**Clostridioides difficile Selenide, water dikinase (selD) [Q182I1]**

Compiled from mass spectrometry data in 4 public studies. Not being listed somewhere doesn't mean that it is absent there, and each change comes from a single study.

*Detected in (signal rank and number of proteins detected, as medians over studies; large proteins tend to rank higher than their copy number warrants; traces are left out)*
spores	#440 of 1100 (1 study)
cultured cells	#660 of 1600 (3 studies, 560 to 730)
cultured cells (Clostridioides difficile with Agathobacter rectalis)	#840 of 1700 (1 study)

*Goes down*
co-culture with Agathobacter rectalis vs mono-culture [Clostridioides difficile 630 grown anaerobically in mGAM medium]: 1.9× (n=4)